Proteins co-purifying with YFP-tagged BSH from Arabidopsis thaliana seedlings

BSH (BUSHY) is the Arabidopsis homologue of the SNF5 core subunit of SWI/SNF chromatin remodelling complexes. Three-week-old plants expressing a complementing BSH-YFP fusion were extracted and the tagged protein captured on GFP-Trap beads. The pull-downs were compared with those from wild-type plants expressing YFP alone.

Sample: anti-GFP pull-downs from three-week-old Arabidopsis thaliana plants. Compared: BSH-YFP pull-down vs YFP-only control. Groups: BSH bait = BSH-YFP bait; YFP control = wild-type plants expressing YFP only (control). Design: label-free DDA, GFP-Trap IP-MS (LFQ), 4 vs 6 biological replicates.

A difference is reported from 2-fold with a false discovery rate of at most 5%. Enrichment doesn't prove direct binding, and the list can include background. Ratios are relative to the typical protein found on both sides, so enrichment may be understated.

Of 1211 proteins tested, 15 were enriched.

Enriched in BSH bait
- BSH – Chromatin structure-remodeling complex protein BSH — 30000×, 4/4 agree, q=8e-05
- SWI3A – SWI/SNF complex subunit SWI3A — 6500×, 4/4 agree, q=8e-05
- At5g14170 – SWI/SNF complex component SNF12 homolog — 3100×, 4/4 agree, q=2e-05
- CHR12 – Probable ATP-dependent DNA helicase CHR12 — 2700×, 4/4 agree, q=2e-05
- CHR23 – Probable ATP-dependent DNA helicase CHR23 — 1800×, 3/3 agree, q=0.0007
- ARP4 – Actin-related protein 4 — 1500×, 4/4 agree, q=3e-07
- ARP7 – Actin-related protein 7 — 550×, 4/4 agree, q=3e-05
- At1g32730 – Electron carrier/iron ion-binding protein — 490×, 4/4 agree, q=0.0007
- At1g58025 – DNA-binding bromodomain-containing protein — 190×, 3/3 agree, q=0.003
- LFR – Armadillo repeat-containing protein LFR — 110×, 4/4 agree, q=0.001
- AT5G55210.1 — 68×, 4/4 agree, q=4e-05
- At3g52100 – RING/FYVE/PHD-type zinc finger family protein — 55×, 3/3 agree, q=0.0009
- At1g50620 – PHD-type domain-containing protein — 18×, 4/4 agree, q=0.002
- IMPA2 – Importin subunit alpha-2 — 11×, 4/4 agree, q=0.007
- At3g59780 – Rhodanese/Cell cycle control phosphatase superfamily protein — 2.8×, 4/4 agree, q=0.04

BSH co-purifies with the two MINU ATPases (listed as CHR12 and CHR23), SWI3A, SWP73B, ARP4, ARP7, LFR and a bromodomain-containing protein. Together these form the MINU-associated class of SWI/SNF complexes. Importin alpha-2 may reflect nuclear import of the complex rather than stable membership.